# Mthfd1l Monofunctional C1-tetrahydrofolate synthase, mitochondrial, Mus musculus (entries 1 to 227 of 455)

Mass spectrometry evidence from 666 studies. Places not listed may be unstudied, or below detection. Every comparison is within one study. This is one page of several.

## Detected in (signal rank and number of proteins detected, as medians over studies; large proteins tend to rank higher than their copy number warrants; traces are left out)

KPK cells [no. 41 of 3700 (1 study)]
B16-F10 cells [no. 82 of 7400 (1 study)]
NSC-34 cells [no. 78 of 6300 (1 study)]
LLC cells [no. 76 of 5500 (1 study)]
γδT17 cells [no. 100 of 6100 (1 study)]
NCU10K cells [no. 88 of 3600 (1 study)]
B16 cells [no. 120 of 5600 (1 study)]
lymph node T cells [no. 140 of 7000 (1 study)]
activated splenocytes [no. 150 of 5000 (1 study)]
TtT/GF cells [no. 99 of 2000 (1 study)]
Ba/F3 cells [no. 160 of 4900 (3 studies, 110 to 250)]
dendritic cells [no. 56 of 560 (1 study)]
ML-1 cells [no. 200 of 7000 (1 study)]
B cells [no. 190 of 6000 (3 studies, 95 to 360)]
spleen B cells [no. 190 of 5900 (2 studies, 120 to 250)]
KP-1 cells [no. 150 of 3600 (1 study)]
blood progenitor cells [no. 250 of 8300 (1 study)]
Th17 cells [no. 190 of 4600 (2 studies, 140 to 250)]
cytotoxic T cells [no. 240 of 6600 (5 studies, 170 to 310)]
lung fibroblasts [no. 250 of 7100 (1 study)]
Th2 cells [no. 280 of 7200 (2 studies, 270 to 280)]
activated B cells [no. 290 of 7800 (2 studies, 260 to 330)]
fibroblasts [no. 280 of 6400 (2 studies, 140 to 420)]
reprogrammed hepatocytes [no. 220 of 3800 (1 study)]
T-cell blasts [no. 240 of 4100 (1 study)]
Neuro-2a cells [no. 270 of 5200 (4 studies, 150 to 760)]
blood basophils [no. 240 of 3700 (1 study)]
N9 microglia [no. 320 of 6300 (1 study)]
LM3 cells [no. 310 of 5800 (1 study)]
preCFU-E bone marrow progenitors [no. 270 of 4400 (1 study)]
naive CD8+ T cells [no. 280 of 4700 (2 studies, 250 to 320)]
sperm [no. 270 of 4200 (3 studies, 240 to 580)]
hepatoma cells [no. 390 of 8600 (1 study)]
bone marrow pro/pre-B cells [no. 280 of 4200 (1 study)]
fetal liver HSPCs [no. 270 of 3800 (1 study)]
muscle satellite cells [no. 230 of 2700 (1 study)]
T cells [no. 340 of 5100 (4 studies, 220 to 660)]
skin fibroblasts [no. 360 of 5400 (1 study)]
PMJ2-R cells [no. 95 of 370 (1 study)]
immortalized macrophages [no. 290 of 3400 (2 studies, 230 to 350)]
IMG microglial cells [no. 440 of 7700 (2 studies, 330 to 550)]
colon epithelium (Mus musculus with Citrobacter rodentium) [no. 420 of 6300 (1 study)]
pulmonary artery smooth muscle cells [no. 250 of 2200 (1 study)]
Y1 cells [no. 320 of 3400 (1 study)]
NIH-3T3 cells [no. 360 of 4300 (9 studies, middle half 320 to 470)]
hematopoietic progenitor cells [no. 450 of 6600 (1 study)]
activated CD4+ T cells [no. 380 of 4600 (2 studies)]
CT26 cells [no. 260 of 2100 (1 study)]
mini-oocytes [no. 460 of 6000 (1 study)]
CD8+ T cells [no. 480 of 6500 (15 studies, middle half 210 to 620)]
primary myoblasts [no. 430 of 5000 (2 studies, 270 to 590)]
spleen T cells [no. 350 of 3300 (1 study)]
gastruloids [no. 450 of 5000 (1 study)]
retinal progenitor cells [no. 440 of 4700 (1 study)]
naive CD4+ T cells [no. 370 of 3500 (4 studies, 190 to 500)]
RAW264.7 cells [no. 440 of 4900 (5 studies, 350 to 970)]
MPC3 cells [no. 320 of 2500 (1 study)]
thalamus [no. 600 of 8800 (1 study)]
bone marrow monocytes [no. 410 of 4100 (1 study)]
AML cells [no. 480 of 5600 (1 study)]
embryo head [no. 550 of 7400 (1 study)]
bone marrow stromal cells [no. 180 of 800 (1 study)]
mIMCD-3 cells [no. 470 of 5100 (2 studies, 440 to 490)]
lineage-negative bone marrow cells [no. 420 of 4000 (1 study)]
iKras PDAC cells [no. 470 of 5100 (1 study)]
preMegE bone marrow progenitors [no. 430 of 4200 (1 study)]
pluripotent stem cells [no. 560 of 7000 (1 study)]
CD4+ T cells [no. 530 of 6100 (9 studies, middle half 440 to 720)]
CLU177 cells [no. 440 of 4100 (1 study)]
embryonic stem cells [no. 480 of 4900 (25 studies, middle half 370 to 760)]
natural killer cells [no. 470 of 4600 (2 studies, 390 to 550)]
C2C12 cells [no. 540 of 6100 (2 studies, 380 to 710)]
lymph node fibroblastic reticular cells [no. 370 of 2800 (1 study)]
Hoxb8-FL cells [no. 360 of 2600 (1 study)]
MH22a cells [no. 560 of 6300 (1 study)]
EpH4 cells [no. 300 of 1800 (1 study)]
bEnd.3 cells [no. 520 of 5300 (2 studies, 500 to 540)]
MIN6 cells [no. 540 of 5600 (2 studies, 370 to 710)]
blood myeloid cells [no. 560 of 6000 (1 study)]
immortalized bone marrow-derived macrophages [no. 500 of 4400 (5 studies, 320 to 1200)]
leukemia stem cells [no. 600 of 6100 (2 studies, 580 to 620)]
BMA3.1A7 cells [no. 580 of 5500 (1 study)]
RAW264.7 cells (Mus musculus with Streptococcus suis) [no. 420 of 2800 (1 study)]
head [no. 610 of 5800 (1 study)]
kidney medullary cells [no. 520 of 4200 (1 study)]
preosteoclasts [no. 600 of 5600 (1 study)]
BV-2 cells [no. 630 of 6000 (5 studies, 270 to 1400)]
embryo [no. 610 of 5400 (2 studies, 500 to 710)]
spleen [no. 650 of 6100 (13 studies, middle half 520 to 820)]
J774A.1 cells [no. 470 of 3200 (2 studies, 300 to 650)]
reticulocytes [no. 380 of 2000 (1 study)]
bone marrow inflammatory monocytes [no. 690 of 6700 (1 study)]
peritoneal exudate cells [no. 590 of 4700 (1 study)]
activated T cells [no. 410 of 2300 (1 study)]
lung tumor [no. 620 of 5000 (2 studies, 280 to 960)]
pre-B cells [no. 480 of 3000 (2 studies, 220 to 740)]
late 2-cell embryo [no. 650 of 5200 (2 studies, 620 to 690)]
pancreas [no. 650 of 4800 (4 studies, 500 to 1000)]
somites [no. 820 of 7500 (1 study)]
embryonic fibroblasts [no. 660 of 4800 (26 studies, middle half 460 to 840)]
induced regulatory T cells [no. 580 of 3800 (1 study)]
MII oocytes [no. 690 of 5200 (3 studies, 410 to 810)]
spinal cord neural stem cells [no. 710 of 5400 (1 study)]
colon epithelial cells [no. 670 of 4700 (5 studies, 520 to 760)]
lens [no. 540 of 3100 (2 studies, 510 to 580)]
neural stem cells [no. 590 of 3600 (4 studies, 380 to 1600)]
spinal cord stem cell cultures [no. 700 of 4900 (1 study)]
anterior presomitic mesoderm [no. 860 of 7500 (1 study)]
prefrontal cortex [no. 750 of 5600 (4 studies, 610 to 1200)]
late 1-cell embryo [no. 730 of 5200 (2 studies, 670 to 790)]
E0771 cells [no. 780 of 6000 (1 study)]
intestinal organoids [no. 680 of 4600 (3 studies, 450 to 800)]
posterior presomitic mesoderm [no. 880 of 7400 (1 study)]
AML12 cells [no. 660 of 4100 (3 studies, 520 to 1300)]
marginal zone B cells [no. 740 of 4900 (1 study)]
splenic marginal zone B cells [no. 740 of 4900 (1 study)]
bone marrow [no. 710 of 4400 (4 studies, 470 to 1200)]
spinal cord macrophages [no. 990 of 8400 (1 study)]
glomerular endothelial cells [no. 690 of 4000 (1 study)]
tenocytes [no. 870 of 6200 (1 study)]
LSK hematopoietic stem and progenitor cells [no. 440 of 1500 (1 study)]
thymus [no. 1000 of 7800 (3 studies, 630 to 1100)]
cancer-associated fibroblasts [no. 850 of 5500 (1 study)]
Pfa1 embryonic fibroblasts [no. 520 of 1900 (1 study)]
pancreatic cancer organoids [no. 870 of 5100 (1 study)]
bone marrow neutrophils [no. 750 of 3700 (4 studies, 500 to 1200)]
peritoneal mast cells [no. 860 of 4700 (1 study)]
blastocyst [no. 830 of 4300 (4 studies, 750 to 1500)]
calvaria [no. 850 of 4600 (1 study)]
osteoclasts [no. 750 of 3400 (1 study)]
GT1-7 cells [no. 780 of 3700 (1 study)]
femur [no. 1000 of 6200 (1 study)]
mixed forebrain culture [no. 750 of 3300 (1 study)]
Pfa1 cells [no. 840 of 4100 (1 study)]
pelvis [no. 1000 of 6100 (1 study)]
8-cell embryo [no. 580 of 1900 (4 studies, 520 to 660)]
corpus callosum [no. 950 of 5100 (2 studies, 900 to 1000)]
full-grown oocytes [no. 750 of 3200 (2 studies, 680 to 820)]
bone marrow-derived macrophages [no. 880 of 4300 (12 studies, middle half 620 to 1300)]
MEF cells [no. 960 of 5100 (1 study)]
pericytes [no. 950 of 5000 (1 study)]
splenic CD4+ T cells [no. 560 of 1700 (1 study)]
forearm bone [no. 1100 of 6400 (1 study)]
CGR8 cells [no. 1100 of 6000 (1 study)]
cortical astrocytes [no. 1100 of 6500 (1 study)]
4-cell embryo [no. 580 of 1700 (4 studies, 520 to 620)]
MutuDC cells [no. 1200 of 6400 (1 study)]
2-cell embryo [no. 640 of 1800 (2 studies, 510 to 780)]
intestinal epithelial cells [no. 1300 of 7300 (1 study)]
lung tumor-derived cells [no. 650 of 1800 (1 study)]
neuroblastoma tumor [no. 1400 of 8200 (2 studies, 820 to 2000)]
ventral tegmental area [no. 870 of 3200 (1 study)]
orthotopic ovarian tumor [no. 480 of 930 (1 study)]
muscle stem cells [no. 1200 of 5900 (2 studies, 710 to 1700)]
cortical projection neurons [no. 600 of 1400 (1 study)]
medial prefrontal cortex [no. 780 of 2400 (1 study)]
macrophages [no. 1200 of 5500 (2 studies, 1100 to 1200)]
pancreatic islets [no. 1200 of 5700 (6 studies, 510 to 1900)]
1-cell embryo [no. 710 of 2000 (2 studies, 590 to 840)]
frontal cortex [no. 1200 of 5400 (2 studies, 710 to 1600)]
morula [no. 640 of 1600 (3 studies, 630 to 740)]
cardiac outflow tract [no. 1300 of 6200 (1 study)]
striatum [no. 1100 of 4900 (10 studies, middle half 860 to 1500)]
small cell lung cancer cells [no. 1200 of 5700 (1 study)]
cultured hippocampal neurons [no. 1100 of 4400 (1 study)]
germinal vesicle oocytes [no. 1000 of 3800 (2 studies)]
spermatogonia [no. 1400 of 7300 (1 study)]
Hoxb8-derived macrophages [no. 1200 of 5100 (2 studies, 1000 to 1400)]
hepatocytes [no. 1400 of 6600 (3 studies, 640 to 2400)]
bone marrow-derived dendritic cells (Mus musculus with Murine coronavirus) [no. 850 of 2600 (1 study)]
tendon [no. 810 of 2300 (1 study)]
colon (Mus musculus with Citrobacter rodentium) [no. 1200 of 4700 (1 study)]
midbrain [no. 1200 of 5100 (1 study)]
ear dermis [no. 750 of 2000 (1 study)]
lung neutrophils [no. 1100 of 4000 (2 studies)]
forebrain [no. 1500 of 7600 (1 study)]
hypothalamus [no. 1200 of 5000 (8 studies, middle half 960 to 1600)]
back skin [no. 1000 of 3600 (1 study)]
brain [no. 1200 of 4400 (44 studies, middle half 750 to 1600)]
C2C12 myotubes [no. 1100 of 3700 (4 studies, 550 to 1800)]
hematopoietic stem cells [no. 690 of 1500 (3 studies, 370 to 740)]
Hoxb8 progenitor cells [no. 1200 of 4800 (1 study)]
paw skin [no. 1500 of 6900 (2 studies)]
C2C12 myoblasts [no. 750 of 1700 (1 study)]
back skin dermis [no. 790 of 1900 (1 study)]
cardiac endothelial cells [no. 850 of 2100 (1 study)]
peritoneal macrophages [no. 1500 of 6800 (1 study)]
dorsal root ganglion [no. 1600 of 7900 (3 studies, 480 to 2400)]
nucleus accumbens [no. 1100 of 3600 (2 studies, 1100 to 1200)]
large intestine [no. 1600 of 7300 (1 study)]
synovial fluid cells [no. 1000 of 3100 (1 study)]
distal colon [no. 1500 of 6000 (1 study)]
pancreatic epithelial cells [no. 1400 of 5400 (1 study)]
cerebral cortex [no. 1300 of 4800 (14 studies, middle half 830 to 1600)]
ovary [no. 1600 of 6900 (2 studies, 1500 to 1600)]
cortical neurons (Mus musculus with West Nile virus) [no. 1300 of 4800 (1 study)]
3T3-L1 adipocytes [no. 1000 of 3000 (1 study)]
diaphragm [no. 1500 of 6100 (1 study)]
oocytes [no. 1200 of 3600 (5 studies, 720 to 1300)]
sciatic nerve [no. 1600 of 6400 (5 studies, 600 to 1800)]
gastric epithelial cells [no. 1300 of 4400 (1 study)]
kidney glomerulus [no. 1900 of 8800 (1 study)]
bone marrow-derived dendritic cells [no. 1100 of 2900 (2 studies, 840 to 1300)]
glomeruli [no. 2000 of 9700 (1 study)]
proximal colon [no. 1600 of 5900 (1 study)]
small intestine epithelium [no. 1400 of 4200 (2 studies, 1300 to 1400)]
liver sinusoidal endothelial cells [no. 1700 of 6500 (1 study)]
jejunum [no. 1800 of 6700 (2 studies, 1500 to 2000)]
hippocampus [no. 1400 of 4300 (40 studies, middle half 1000 to 1800)]
ileum [no. 1700 of 6100 (1 study)]
alveolar type 2 cells [no. 1400 of 3700 (1 study)]
metaphase II oocytes [no. 900 of 1600 (1 study)]
mesangial cells [no. 1300 of 3500 (1 study)]
thoracic aorta [no. 2000 of 7900 (1 study)]
neural retina [no. 1800 of 6200 (2 studies, 1100 to 2500)]
cerebellum [no. 1500 of 4500 (10 studies, middle half 1500 to 1700)]
lung adenocarcinoma cells [no. 1700 of 5500 (1 study)]
aortic root [no. 1100 of 2400 (1 study)]
splenic red pulp macrophages [no. 1800 of 6400 (1 study)]
dentate gyrus [no. 1400 of 3800 (2 studies, 1000 to 1800)]
calvarial osteoblasts [no. 1600 of 4800 (1 study)]
testis [no. 1700 of 5200 (9 studies, middle half 1600 to 2100)]
RIL-175 cells [no. 1000 of 1900 (1 study)]
granulosa cells [no. 1300 of 3200 (1 study)]
Hoxb8-derived neutrophils [no. 1500 of 3900 (1 study)]
tail tendon [no. 1100 of 2300 (1 study)]
cortex [no. 1500 of 4200 (3 studies, 1200 to 1900)]